Proteins co-immunoprecipitated with LC3 from adult mouse brain

LC3 (MAP1LC3) is a ubiquitin-like autophagy protein that is attached to the lipid phosphatidylethanolamine on autophagosome membranes, and it also exists in a free cytoplasmic form. The study found that the LC3 lipidation machinery also regulates axonal microtubule stability independently of its role in autophagy. To find its binding partners in the brain, lysates from adult wild-type mice were incubated with beads carrying either an anti-LC3 antibody or a control IgG. The bound proteins were then identified and quantified by label-free mass spectrometry.

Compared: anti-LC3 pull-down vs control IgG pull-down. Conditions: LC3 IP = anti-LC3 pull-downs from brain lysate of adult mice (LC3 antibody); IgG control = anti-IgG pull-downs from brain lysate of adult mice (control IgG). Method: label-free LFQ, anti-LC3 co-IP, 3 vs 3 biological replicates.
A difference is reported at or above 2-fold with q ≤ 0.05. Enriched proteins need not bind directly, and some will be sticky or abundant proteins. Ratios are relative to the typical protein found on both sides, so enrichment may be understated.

Of 478 proteins compared, 2 were enriched.

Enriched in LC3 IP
Gene,Protein name,Fold,Replicates agreeing
Dido1,Death-inducer obliterator 1,6.7×,3/3
Erc1,ELKS/Rab6-interacting/CAST family member 1,4.3×,3/3

ERC1, also called ELKS1, is a scaffolding protein of the presynaptic active zone, and the study confirmed its association with LC3 by reciprocal co-immunoprecipitation and by in vitro binding. DIDO1 is a nuclear, chromatin-associated protein with no established link to LC3, so its enrichment needs independent confirmation.